# Drosophila melanogaster tmod Tropomodulin, isoform N

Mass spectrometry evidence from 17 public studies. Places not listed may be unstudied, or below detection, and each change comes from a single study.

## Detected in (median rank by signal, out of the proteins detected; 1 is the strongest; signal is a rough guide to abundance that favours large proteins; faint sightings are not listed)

- flight muscle	no. 430 of 2200 (1 study)
- head	no. 670 of 5300 (3 studies, 600 to 1300)
- female reproductive tract	no. 500 of 1700 (1 study)
- whole body	no. 840 of 3100 (3 studies, 670 to 870)
- larva	no. 1300 of 5100 (2 studies, 1100 to 1400)
- S2R+ cells	no. 1500 of 4200 (1 study)
- male accessory gland	no. 940 of 1600 (1 study)
- midgut	no. 1200 of 2400 (1 study)
- prepupa	no. 2000 of 6900 (1 study)
- testis	no. 2800 of 5700 (1 study)

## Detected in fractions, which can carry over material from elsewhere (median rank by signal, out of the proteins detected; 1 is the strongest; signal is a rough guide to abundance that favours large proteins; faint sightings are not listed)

- L2-4 cells, cytoplasm	no. 580 of 3300 (1 study)
- brain, mitochondria	no. 530 of 2000 (1 study)
- L2-4 cells, membranes	no. 920 of 3900 (1 study)
- L2-4 cells, soluble nuclear extract	no. 950 of 3800 (1 study)

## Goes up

- indirect flight muscles of adult Drosophila melanogaster; salm knockdown vs wild type: 1.7× (n=2)

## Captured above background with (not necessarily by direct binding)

- NeutrAvidin pull-downs of biotinylated proteins from fat body of Drosophila melanogaster larvae 0 h after wing imaginal disc ablation; cytosolic V5-TurboID vs lacZ without TurboID: 6.4× (n=3)
- NeutrAvidin pull-downs of biotinylated proteins from fat body of non-ablated Drosophila melanogaster larvae, sampled at the 0 h time point; cytosolic V5-TurboID vs lacZ without TurboID: 8.8× (n=3)
- streptavidin pull-downs from testes lysates of Drosophila expressing GFP nanobody-TurboID; Cmb:GFP with GFP nanobody-TurboID vs flies without Cmb:GFP: 2× (n=3)

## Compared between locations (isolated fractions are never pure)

- Drosophila melanogaster; jump muscle vs flight muscle: 3.4× higher (n=2)